# Oryza sativa Os08g0250200, Os08g0250200 protein

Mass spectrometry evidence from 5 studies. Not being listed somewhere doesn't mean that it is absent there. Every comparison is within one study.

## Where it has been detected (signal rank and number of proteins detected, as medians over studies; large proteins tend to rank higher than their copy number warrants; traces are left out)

* seedling; rank 1800 of 4200 (1 study)
* seed; rank 2600 of 6000 (1 study)
* leaf; rank 3200 of 6800 (2 studies, 2200 to 4100)
* shoot (Oryza sativa with Rhizoctonia solani); rank 2600 of 4300 (1 study)
* shoot; rank 2800 of 4300 (1 study)